# BBOX1 (butyrobetaine (gamma), 2-oxoglutarate dioxygenase (gamma-butyrobetaine hydroxylase) 1), Equus caballus

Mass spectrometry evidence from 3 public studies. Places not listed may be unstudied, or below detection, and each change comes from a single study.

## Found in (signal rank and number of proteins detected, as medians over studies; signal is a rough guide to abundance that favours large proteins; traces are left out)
• left ventricle [no. 690 of 3600 (2 studies, 500 to 880)]
• right ventricle [no. 840 of 4600 (1 study)]
• right atrium [no. 840 of 3900 (2 studies, 530 to 1200)]
• left atrium [no. 1400 of 3100 (3 studies, 950 to 1800)]